Yersinia pestis F1 capsule antigen (caf1) [P26948]

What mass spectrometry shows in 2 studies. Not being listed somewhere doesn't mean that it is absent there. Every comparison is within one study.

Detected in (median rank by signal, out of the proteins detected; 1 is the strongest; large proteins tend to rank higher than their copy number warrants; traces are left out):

- cultured cells [no. 22 of 1600 (1 study)]
- flea proventriculus (Yersinia pestis with Xenopsylla cheopis) [no. 260 of 1300 (1 study)]

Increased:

- hdfR deletion vs wild type, grown at 37 °C, in Yersinia pestis KIM10+ grown in LB broth at 37 °C to mid-exponential phase: 2.4x (n=5)